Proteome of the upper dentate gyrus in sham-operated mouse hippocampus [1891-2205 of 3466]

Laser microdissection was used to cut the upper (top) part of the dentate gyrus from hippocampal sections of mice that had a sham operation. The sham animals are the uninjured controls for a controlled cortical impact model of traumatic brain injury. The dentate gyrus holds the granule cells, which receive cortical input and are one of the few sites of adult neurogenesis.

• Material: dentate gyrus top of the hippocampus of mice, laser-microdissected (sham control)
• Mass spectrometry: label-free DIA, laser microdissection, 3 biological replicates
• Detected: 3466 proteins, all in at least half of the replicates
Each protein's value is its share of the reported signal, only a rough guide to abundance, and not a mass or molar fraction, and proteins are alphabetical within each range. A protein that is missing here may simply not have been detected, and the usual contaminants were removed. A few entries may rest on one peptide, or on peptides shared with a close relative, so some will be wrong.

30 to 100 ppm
• ATP-binding cassette sub-family B member 10, mitochondrial (Abcb10) [Q9JI39]
• Iron-sulfur clusters transporter ABCB7, mitochondrial (Abcb7) [Q61102]
• ATP-binding cassette sub-family F member 2 (Abcf2) [Q99LE6]
• Lysophosphatidylserine lipase ABHD12 (Abhd12) [Q99LR1]
• Acyl-CoA-binding domain-containing protein 6 (Acbd6) [Q9D061]
• Actin-like protein 6B (Actl6b) [Q99MR0]
• Actin-related protein 10 (Actr10) [Q9QZB7]
• Alpha-centractin (Actr1a) [P61164]
• Arf-GAP with dual PH domain-containing protein 2 (Adap2) [Q8R2V5]
• Adenylate cyclase type 1 (Adcy1) [O88444]
• Adhesion G protein-coupled receptor B2 (Adgrb2) [Q8CGM1]
• Adhesion G protein-coupled receptor L3 (Adgrl3) [Q80TS3]
• ADP-ribosylhydrolase ARH1 (Adprh) [P54923]
• Aminoacyl tRNA synthase complex-interacting multifunctional protein 1 (Aimp1) [P31230]
• RAC-gamma serine/threonine-protein kinase (Akt3) [Q9WUA6]
• Aldehyde dehydrogenase family 3 member A2 (Aldh3a2) [P47740]
• Delta-1-pyrroline-5-carboxylate dehydrogenase, mitochondrial (Aldh4a1) [Q8CHT0]
• APC membrane recruitment protein 2 (Amer2) [Q8CCJ4]
• Amyloid-beta A4 precursor protein-binding family A member 1 (Apba1) [B2RUJ5]
• Rho GTPase-activating protein 32 (Arhgap32) [Q811P8]
• Rho GTPase-activating protein 39 (Arhgap39) [P59281]
• ADP-ribosylation factor-like protein 1 (Arl1) [P61211]
• Damage-control phosphatase ARMT1 (Armt1) [A6H630]
• cAMP-regulated phosphoprotein 19 (Arpp19) [P56212]
• Beta-arrestin-1 (Arrb1) [Q8BWG8]
• Aspartate beta-hydroxylase domain-containing protein 2 (Asphd2) [Q80VP9]
• Phospholipid-transporting ATPase IA (Atp8a1) [P70704]
• Probable phospholipid-transporting ATPase IIA (Atp9a) [O70228]
• 2-oxoisovalerate dehydrogenase subunit alpha, mitochondrial (Bckdha) [P50136]
• Dual E2 ubiquitin-conjugating enzyme/E3 ubiquitin-protein ligase BIRC6 (Birc6) [O88738]
• Bleomycin hydrolase (Blmh) [Q8R016]
• Bridge-like lipid transfer protein family member 2 (Bltp2) [Q5SYL3]
• BolA-like protein 1 (Bola1) [Q9D8S9]
• Serine/threonine-protein kinase BRSK2 (Brsk2) [Q69Z98]
• Mitotic checkpoint protein BUB3 (Bub3) [Q9WVA3]
• Voltage-dependent P/Q-type calcium channel subunit alpha-1A (Cacna1a) [P97445]
• Calcyclin-binding protein (Cacybp) [Q9CXW3]
• Calcium/calmodulin-dependent protein kinase kinase 1 (Camkk1) [Q8VBY2]
• Calcium/calmodulin-dependent protein kinase kinase 2 (Camkk2) [Q8C078]
• Caprin-1 (Caprin1) [Q60865]
• Cysteine--tRNA ligase, cytoplasmic (Cars1) [Q9ER72]
• Coiled-coil domain-containing protein 22 (Ccdc22) [Q9JIG7]
• Cyclin-Y (Ccny) [Q8BGU5]
• Copper chaperone for superoxide dismutase (Ccs) [Q9WU84]
• CD151 antigen (Cd151) [O35566]
• OX-2 membrane glycoprotein (Cd200) [O54901]
• CD44 antigen (Cd44) [P15379]
• Cadherin-13 (Cdh13) [Q9WTR5]
• Cyclin-dependent kinase 14 (Cdk14) [O35495]
• Protein CDV3 (Cdv3) [Q4VAA2]
• Centrosomal protein of 170 kDa protein B (Cep170b) [Q80U49]
• Mitochondrial intermembrane space import and assembly protein 40 (Chchd4) [Q8VEA4]
• Chromodomain-helicase-DNA-binding protein 4 (Chd4) [Q6PDQ2]
• Charged multivesicular body protein 2a (Chmp2a) [Q9DB34]
• Charged multivesicular body protein 2b (Chmp2b) [Q8BJF9]
• Charged multivesicular body protein 6 (Chmp6) [P0C0A3]
• Cytoskeleton-associated protein 5 (Ckap5) [A2AGT5]
• Chloride intracellular channel protein 1 (Clic1) [Q9Z1Q5]
• CAP-Gly domain-containing linker protein 1 (Clip1) [Q922J3]
• Mitochondrial disaggregase (Clpb) [Q60649]
• Clavesin-1 (Clvs1) [Q9D4C9]
• CCR4-NOT transcription complex subunit 1 (Cnot1) [Q6ZQ08]
• Cytochrome c oxidase assembly factor 3 homolog, mitochondrial (Coa3) [Q9D2R6]
• Conserved oligomeric Golgi complex subunit 7 (Cog7) [Q3UM29]
• Collagen alpha-1(IV) chain (Col4a1) [P02463]
• Coatomer subunit gamma-2 (Copg2) [Q9QXK3]
• COP9 signalosome complex subunit 2 (Cops2) [P61202]
• NADPH-dependent 3-demethoxyubiquinone 3-hydroxylase, mitochondrial (Coq7) [P97478]
• CREB-regulated transcription coactivator 1 (Crtc1) [Q68ED7]
• Casein kinase II subunit beta (Csnk2b) [P67871]
• Cathepsin Z (Ctsz) [Q9WUU7]
• Cullin-1 (Cul1) [Q9WTX6]
• Ubiquitin carboxyl-terminal hydrolase CYLD (Cyld) [Q80TQ2]
• Cytohesin-2 (Cyth2) [P63034]
• Serine/threonine-protein kinase DCLK2 (Dclk2) [Q6PGN3]
• 2,4-dienoyl-CoA reductase [(3E)-enoyl-CoA-producing], mitochondrial (Decr1) [Q9CQ62]
• Diacylglycerol kinase theta (Dgkq) [Q6P5E8]
• Deoxyguanosine kinase, mitochondrial (Dguok) [Q9QX60]
• Dehydrogenase/reductase SDR family member 7 (Dhrs7) [Q9CXR1]
• Disco-interacting protein 2 homolog A (Dip2a) [Q8BWT5]
• Disco-interacting protein 2 homolog B (Dip2b) [Q3UH60]
• H/ACA ribonucleoprotein complex subunit DKC1 (Dkc1) [Q9ESX5]
• ATP synthase subunit s, mitochondrial (Dmac2l) [Q9CRA7]
• DnaJ homolog subfamily A member 1 (Dnaja1) [P63037]
• Dedicator of cytokinesis protein 9 (Dock9) [Q8BIK4]
• Dr1-associated corepressor (Drap1) [Q9D6N5]
• Desmoplakin (Dsp) [E9Q557]
• Cytoplasmic dynein 1 light intermediate chain 2 (Dync1li2) [Q6PDL0]
• Enoyl-CoA delta isomerase 2 (Eci2) [Q9WUR2]
• Proteasome adapter and scaffold protein ECM29 (Ecpas) [Q6PDI5]
• Endothelial differentiation-related factor 1 (Edf1) [Q9JMG1]
• Early endosome antigen 1 (Eea1) [Q8BL66]
• EEF1A lysine methyltransferase 1 (Eef1akmt1) [Q9CY45]
• EH domain-containing protein 1 (Ehd1) [Q9WVK4]
• Eukaryotic translation initiation factor 1A, X-chromosomal (Eif1ax) [Q8BMJ3]
• Translation initiation factor eIF2B subunit epsilon (Eif2b5) [Q8CHW4]
• Eukaryotic translation initiation factor 3 subunit J-A (Eif3j1/Eif3j2) [Q3UGC7]
• Eukaryotic translation initiation factor 5 (Eif5) [P59325]
• Eukaryotic translation initiation factor 5B (Eif5b) [Q05D44]
• EARP and GARP complex-interacting protein 1 (Eipr1) [Q8K0G5]
• ELAV-like protein 3 (Elavl3) [Q60900]
• Elongator complex protein 1 (Elp1) [Q7TT37]
• ER membrane protein complex subunit 3 (Emc3) [Q99KI3]
• Endonuclease G, mitochondrial (Endog) [O08600]
• ERO1-like protein alpha (Ero1a) [Q8R180]
• Eukaryotic peptide chain release factor subunit 1 (Etf1) [Q8BWY3]
• Exocyst complex component 1 (Exoc1) [Q8R3S6]
• Fumarylacetoacetase (Fah) [P35505]
• Protein FAM131B (Fam131b) [Q3TY60]
• Soluble lamin-associated protein of 75 kDa (Fam169a) [Q5XG69]
• Protein FAM171A2 (Fam171a2) [A2A699]
• F-box only protein 6 (Fbxo6) [Q9QZN4]
• Peptidyl-prolyl cis-trans isomerase FKBP1A (Fkbp1a) [P26883]
• FAD synthase (Flad1) [Q8R123]
• RNA-binding protein FXR1 (Fxr1) [Q61584]
• Lysosomal alpha-glucosidase (Gaa) [P70699]
• Gamma-aminobutyric acid receptor subunit beta-2 (Gabrb2) [P63137]
• Gamma-aminobutyric acid receptor subunit gamma-2 (Gabrg2) [P22723]
• Growth arrest-specific protein 7 (Gas7) [Q60780]
• Glutaryl-CoA dehydrogenase, mitochondrial (Gcdh) [Q60759]
• Gap junction alpha-1 protein (Gja1) [P23242]
• GDP-mannose 4,6 dehydratase (Gmds) [Q8K0C9]
• Guanine nucleotide-binding protein G(I)/G(S)/G(O) subunit gamma-4 (Gng4) [P50153]
• Prosaposin receptor GPR37 (Gpr37) [Q9QY42]
• Beta-adrenergic receptor kinase 1 (Grk2) [Q99MK8]
• Hepatocyte growth factor-regulated tyrosine kinase substrate (Hgs) [Q99LI8]
• Huntingtin-interacting protein 1-related protein (Hip1r) [Q9JKY5]
• 3-hydroxyacyl-CoA dehydrogenase type-2 (Hsd17b10) [O08756]
• Inactive hydroxysteroid dehydrogenase-like protein 1 (Hsdl1) [Q8BTX9]
• Isoleucine--tRNA ligase, cytoplasmic (Iars1) [Q8BU30]
• IgLON family member 5 (Iglon5) [Q8HW98]
• Inverted formin-2 (Inf2) [Q0GNC1]
• Integrin beta-8 (Itgb8) [Q0VBD0]
• Inositol 1,4,5-trisphosphate-gated calcium channel ITPR1 (Itpr1) [P11881]
• Intersectin-2 (Itsn2) [Q9Z0R6]
• Junctophilin-3 (Jph3) [Q9ET77]
• Voltage-gated potassium channel KCNC1 (Kcnc1) [P15388]
• Voltage-gated potassium channel KCNC3 (Kcnc3) [Q63959]
• KH domain-containing, RNA-binding, signal transduction-associated protein 2 (Khdrbs2) [Q9WU01]
• Kinesin light chain 1 (Klc1) [O88447]
• Importin subunit alpha-4 (Kpna3) [O35344]
• Kinase suppressor of Ras 1 (Ksr1) [Q61097]
• Endoplasmic reticulum junction formation protein lunapark (Lnpk) [Q7TQ95]
• Alpha-2-macroglobulin receptor-associated protein (Lrpap1) [P55302]
• Leucine-rich repeat-containing protein 47 (Lrrc47) [Q505F5]
• Leucine-rich repeat-containing protein 4B (Lrrc4b) [P0C192]
• LysM and putative peptidoglycan-binding domain-containing protein 2 (Lysmd2) [Q9D7V2]
• ADP-ribose glycohydrolase MACROD1 (Macrod1) [Q922B1]
• Membrane-associated guanylate kinase, WW and PDZ domain-containing protein 1 (Magi1) [Q6RHR9]
• Protein mago nashi homolog (Magoh) [P61327]
• Dual specificity mitogen-activated protein kinase kinase 4 (Map2k4) [P47809]
• Mitogen-activated protein kinase kinase kinase kinase 3 (Map4k3) [Q99JP0]
• MAP7 domain-containing protein 1 (Map7d1) [A2AJI0]
• MAP/microtubule affinity-regulating kinase 3 (Mark3) [Q03141]
• Methionine--tRNA ligase, mitochondrial (Mars2) [Q499X9]
• Methionine aminopeptidase 2 (Metap2) [O08663]
• Mitochondrial fission factor (Mff) [Q6PCP5]
• Corrinoid adenosyltransferase MMAB (Mmab) [Q9D273]
• Mitochondrial pyruvate carrier 1 (Mpc1) [P63030]
• Methylthioribose-1-phosphate isomerase (Mri1) [Q9CQT1]
• Large ribosomal subunit protein uL15m (Mrpl15) [Q9CPR5]
• Large ribosomal subunit protein bL17m (Mrpl17) [Q9D8P4]
• Large ribosomal subunit protein uL18m (Mrpl18) [Q9CQL5]
• Large ribosomal subunit protein uL24m (Mrpl24) [Q9CQ06]
• Large ribosomal subunit protein mL43 (Mrpl43) [Q99N89]
• Small ribosomal subunit protein mS27 (Mrps27) [Q8BK72]
• Methionine-R-sulfoxide reductase B2, mitochondrial (Msrb2) [Q78J03]
• Cytochrome c oxidase subunit 1 (Mtco1) [P00397]
• Myotubularin-related protein 9 (Mtmr9) [Q9Z2D0]
• Metaxin-2 (Mtx2) [O88441]
• MYG1 exonuclease (Myg1) [Q9JK81]
• BOS complex subunit NCLN (Ncln) [Q8VCM8]
• Neuronal calcium sensor 1 (Ncs1) [Q8BNY6]
• E3 ubiquitin-protein ligase NEDD4-like (Nedd4l) [Q8CFI0]
• Neurofibromin (Nf1) [Q04690]
• NHS-like protein 2 (Nhsl2) [B1AXH1]
• Neurolysin, mitochondrial (Nln) [Q91YP2]
• Nucleoside diphosphate kinase B (Nme2) [Q01768]
• NAD(P) transhydrogenase, mitochondrial (Nnt) [Q61941]
• BOS complex subunit NOMO1 (Nomo1) [Q6GQT9]
• Nuclear protein localization protein 4 homolog (Nploc4) [P60670]
• Nardilysin (Nrdc) [Q8BHG1]
• NMDA receptor synaptonuclear signaling and neuronal migration factor (Nsmf) [Q99NF2]
• Netrin-G2 (Ntng2) [Q8R4F1]
• Nucleobindin-1 (Nucb1) [Q02819]
• 5-oxoprolinase (Oplah) [Q8K010]
• Protein OSCP1 (Oscp1) [Q8BHW2]
• Prenylcysteine oxidase 1 (Pcyox1) [Q9CQF9]
• Prenylcysteine oxidase 1-like (Pcyox1l) [Q8C7K6]
• [Pyruvate dehydrogenase [acetyl-transferring]]-phosphatase 1, mitochondrial (Pdp1) [Q3UV70]
• Pyruvate dehydrogenase phosphatase regulatory subunit, mitochondrial (Pdpr) [Q7TSQ8]
• Cytoplasmic phosphatidylinositol transfer protein 1 (Pitpnc1) [Q8K4R4]
• 1-phosphatidylinositol 4,5-bisphosphate phosphodiesterase eta-2 (Plch2) [A2AP18]
• Plexin-B1 (Plxnb1) [Q8CJH3]
• Inorganic pyrophosphatase 2, mitochondrial (Ppa2) [Q91VM9]
• Protein phosphatase 1F (Ppm1f) [Q8CGA0]
• Protein phosphatase 1 regulatory subunit 1A (Ppp1r1a) [Q9ERT9]
• Serine/threonine-protein phosphatase 2A 55 kDa regulatory subunit B delta isoform (Ppp2r2d) [Q925E7]
• Serine/threonine-protein phosphatase 4 catalytic subunit (Ppp4c) [P97470]
• Serine/threonine-protein phosphatase 6 regulatory subunit 3 (Ppp6r3) [Q922D4]
• Prolyl endopeptidase-like (Prepl) [Q8C167]
• Protein arginine N-methyltransferase 1 (Prmt1) [Q9JIF0]
• Pre-mRNA-processing-splicing factor 8 (Prpf8) [Q99PV0]
• Exopolyphosphatase PRUNE1 (Prune1) [Q8BIW1]
• Prostamide/prostaglandin F synthase (Prxl2b) [Q9DB60]
• PH and SEC7 domain-containing protein 1 (Psd) [Q5DTT2]
• 26S proteasome non-ATPase regulatory subunit 12 (Psmd12) [Q9D8W5]
• Prostaglandin reductase 2 (Ptgr2) [Q8VDQ1]
• Focal adhesion kinase 1 (Ptk2) [P34152]
• Phosphatidylglycerophosphatase and protein-tyrosine phosphatase 1 (Ptpmt1) [Q66GT5]
• Receptor-type tyrosine-protein phosphatase eta (Ptprj) [Q64455]
• UPF0598 protein C8orf82 homolog (Q8VE95)
• Glutamine--tRNA ligase (Qars1) [Q8BML9]
• Ras-related protein Rab-22A (Rab22a) [P35285]
• Rab3 GTPase-activating protein catalytic subunit (Rab3gap1) [Q80UJ7]
• Ras-related protein Rab-4A (Rab4a) [P56371]
• Rab GTPase-activating protein 1 (Rabgap1) [A2AWA9]
• Probable arginine--tRNA ligase, mitochondrial (Rars2) [Q3U186]
• Ras GTPase-activating protein 3 (Rasa3) [Q60790]
• Ras-specific guanine nucleotide-releasing factor 2 (Rasgrf2) [P70392]
• Histone-binding protein RBBP7 (Rbbp7) [Q60973]
• RNA-binding protein 8A (Rbm8a) [Q9CWZ3]
• RAB11-binding protein RELCH (Relch) [Q148V7]
• Chaperone Ric-8A (Ric8a) [Q3TIR3]
• Rho family-interacting cell polarization regulator 1 (Ripor1) [Q68FE6]
• Retinaldehyde-binding protein 1 (Rlbp1) [Q9Z275]
• Regulator of microtubule dynamics protein 3 (Rmdn3) [Q3UJU9]
• Roundabout homolog 2 (Robo2) [Q7TPD3]
• Large ribosomal subunit protein eL19 (Rpl19) [P84099]
• Dolichyl-diphosphooligosaccharide--protein glycosyltransferase subunit 1 (Rpn1) [Q91YQ5]
• RNA 3'-terminal phosphate cyclase (RtcA) [Q9D7H3]
• Scaffold attachment factor B1 (Safb) [D3YXK2]
• NAD(+) hydrolase SARM1 (Sarm1) [Q6PDS3]
• Spliceosome associated factor 3, U4/U6 recycling protein (Sart3) [Q9JLI8]
• Neuroendocrine protein 7B2 (Scg5) [P12961]
• Sodium channel regulatory subunit beta-2 (Scn2b) [Q56A07]
• Signal peptidase complex catalytic subunit SEC11A (Sec11a) [Q9R0P6]
• Semaphorin-7A (Sema7a) [Q9QUR8]
• Septin-4 (Septin4) [P28661]
• Splicing factor 3B subunit 6 (Sf3b6) [P59708]
• Small glutamine-rich tetratricopeptide repeat-containing protein beta (Sgtb) [Q8VD33]
• Serine/threonine-protein kinase SIK3 (Sik3) [Q6P4S6]
• Signal-induced proliferation-associated 1-like protein 1 (Sipa1l1) [Q8C0T5]
• Sickle tail protein (Skt) [A2AQ25]
• Vesicular glutamate transporter 2 (Slc17a6) [Q8BLE7]
• Excitatory amino acid transporter 1 (Slc1a3) [P56564]
• Sodium/potassium/calcium exchanger 4 (Slc24a4) [Q8CGQ8]
• Solute carrier family 2, facilitated glucose transporter member 3 (Slc2a3) [P32037]
• Sodium- and chloride-dependent GABA transporter 1 (Slc6a1) [P31648]
• Large neutral amino acids transporter small subunit 2 (Slc7a8) [Q9QXW9]
• Stromal membrane-associated protein 1 (Smap1) [Q91VZ6]
• SWI/SNF-related matrix-associated actin-dependent regulator of chromatin subfamily A member 5 (Smarca5) [Q91ZW3]
• Structural maintenance of chromosomes protein 1A (Smc1a) [Q9CU62]
• Synaptosomal-associated protein 29 (Snap29) [Q9ERB0]
• U5 small nuclear ribonucleoprotein 200 kDa helicase (Snrnp200) [Q6P4T2]
• Small nuclear ribonucleoprotein Sm D1 (Snrpd1) [P62315]
• Alpha-1-syntrophin (Snta1) [Q61234]
• Sorting nexin-2 (Snx2) [Q9CWK8]
• Sorting nexin-4 (Snx4) [Q91YJ2]
• VPS10 domain-containing receptor SorCS2 (Sorcs2) [Q9EPR5]
• Sorbitol dehydrogenase (Sord) [Q64442]
• Son of sevenless homolog 1 (Sos1) [Q62245]
• SRSF protein kinase 2 (Srpk2) [O54781]
• Serine/arginine repetitive matrix protein 2 (Srrm2) [Q8BTI8]
• Lupus La protein homolog (Ssb) [P32067]
• Stromal interaction molecule 2 (Stim2) [P83093]
• Striatin-interacting proteins 2 (Strip2) [Q8C9H6]
• Dolichyl-diphosphooligosaccharide--protein glycosyltransferase subunit STT3A (Stt3a) [P46978]
• E3 ubiquitin-protein ligase CHIP (Stub1) [Q9WUD1]
• Protein SGT1 homolog (Sugt1) [Q9CX34]
• Synaptoporin (Synpr) [Q8BGN8]
• Synaptotagmin-12 (Syt12) [Q920N7]
• Transforming acidic coiled-coil-containing protein 1 (Tacc1) [Q6Y685]
• Transgelin-2 (Tagln2) [Q9WVA4]
• TAR DNA-binding protein 43 (Tardbp) [Q921F2]
• Transcription elongation factor A protein 1 (Tcea1) [P10711]
• Tectonin beta-propeller repeat-containing protein 1 (Tecpr1) [Q80VP0]
• Transcription factor A, mitochondrial (Tfam) [P40630]
• Thrombospondin type-1 domain-containing protein 7A (Thsd7a) [Q69ZU6]
• Mitochondrial import inner membrane translocase subunit TIM50 (Timm50) [Q9D880]
• Translation machinery-associated protein 7 (Tma7) [Q8K003]
• Transmembrane emp24 domain-containing protein 10 (Tmed10) [Q9D1D4]
• Traf2 and NCK-interacting protein kinase (Tnik) [P83510]
• Transportin-2 (Tnpo2) [Q99LG2]
• Nucleoprotein TPR (Tpr) [F6ZDS4]
• Tumor protein p63-regulated gene 1-like protein (Tprg1l) [Q9DBS2]
• Trafficking protein particle complex subunit 4 (Trappc4) [Q9ES56]
• Thyrotropin-releasing hormone-degrading ectoenzyme (Trhde) [Q8K093]
• E3 ubiquitin-protein ligase TRIM32 (Trim32) [Q8CH72]
• Elongation factor Ts, mitochondrial (Tsfm) [Q9CZR8]
• Tetratricopeptide repeat protein 9B (Ttc9b) [Q9D6E4]
• Tubulin--tyrosine ligase-like protein 12 (Ttll12) [Q3UDE2]
• Protein tweety homolog 1 (Ttyh1) [Q9D3A9]
• Tubulin gamma-1 chain (Tubg1) [P83887]
• Thioredoxin domain-containing protein 17 (Txndc17) [Q9CQM5]
• SUMO-activating enzyme subunit 2 (Uba2) [Q9Z1F9]
• Ubiquitin-like protein 5 (Ubl5) [Q9EPV8]
• Ubiquilin-1 (Ubqln1) [Q8R317]
• UBX domain-containing protein 1 (Ubxn1) [Q922Y1]
• Ubiquitin-fold modifier 1 (Ufm1) [P61961]
• UDP-glucose:glycoprotein glucosyltransferase 1 (Uggt1) [Q6P5E4]
• Ubiquinol-cytochrome c reductase complex assembly factor 1 (Uqcc1) [Q9CWU6]
• Ubiquitin carboxyl-terminal hydrolase 7 (Usp7) [Q6A4J8]
• Vesicle-associated membrane protein 7 (Vamp7) [P70280]
• Vascular cell adhesion protein 1 (Vcam1) [P29533]
• Intermembrane lipid transfer protein VPS13C (Vps13c) [Q8BX70]
• Vacuolar protein-sorting-associated protein 25 (Vps25) [Q9CQ80]
• Vacuolar protein sorting-associated protein 26A (Vps26a) [P40336]
• Vacuolar protein sorting-associated protein 45 (Vps45) [P97390]
• Syndetin (Vps50) [Q8CI71]
• von Willebrand factor A domain-containing protein 8 (Vwa8) [Q8CC88]
• WD repeat-containing protein 47 (Wdr47) [Q8CGF6]
• WD repeat-containing protein 48 (Wdr48) [Q8BH57]
• Zinc finger C2HC domain-containing protein 1A (Zc2hc1a) [Q8BJH1]
• Zinc finger RNA-binding protein (Zfr) [O88532]